## SAUSA300_2626 DinB-like domain-containing protein, Staphylococcus aureus

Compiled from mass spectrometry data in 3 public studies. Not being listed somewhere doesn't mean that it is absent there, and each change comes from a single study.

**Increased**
- 6 h vs 3 h of growth — cells of Staphylococcus aureus USA300 LAC grown in TSB — 1.8× (n=4)
- 16 h vs 3 h of growth — cells of Staphylococcus aureus USA300 LAC grown in TSB — 2.7× (n=4)
- 16 h vs 3 h of growth — secreted proteins from Staphylococcus aureus USA300 LAC cultures grown in TSB — 4.2× (n=4)
- growth in milk vs growth on bovine serum — Staphylococcus aureus JE2 (MRSA) cultures grown on agar — 1.5× (n=5)

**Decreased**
- 6 µM L15 (5 h) vs DMSO — Staphylococcus aureus USA300 Lac (JE2) cells — 3× (n=4)
- growth on bovine serum vs growth on BHI — Staphylococcus aureus JE2 (MRSA) cultures grown on agar — 2.6× (n=5)
- growth in milk vs growth on BHI — Staphylococcus aureus JE2 (MRSA) cultures grown on agar — 1.7× (n=5)